Title: Plasmodium falciparum PF3D7_0418200 (Eukaryotic translation initiation factor 3 subunit M)

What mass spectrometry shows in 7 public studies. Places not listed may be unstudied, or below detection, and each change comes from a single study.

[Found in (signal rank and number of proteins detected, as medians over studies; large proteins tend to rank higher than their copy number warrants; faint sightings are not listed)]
gametocytes	no. 310 of 4300 (1 study)
cultured cells	no. 490 of 3500 (3 studies, 180 to 980)
asexual blood stage (Plasmodium falciparum with Homo sapiens)	no. 660 of 5900 (1 study)
stage V gametocytes	no. 590 of 2300 (1 study)
cultured cells (Plasmodium falciparum with Homo sapiens)	no. 1300 of 2600 (1 study)

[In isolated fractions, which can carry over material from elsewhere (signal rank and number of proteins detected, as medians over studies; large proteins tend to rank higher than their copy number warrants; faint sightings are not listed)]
gametocytes, 45-60% sucrose fraction	no. 310 of 1700 (1 study)
gametocytes, 35-45% sucrose fraction	no. 480 of 1700 (1 study)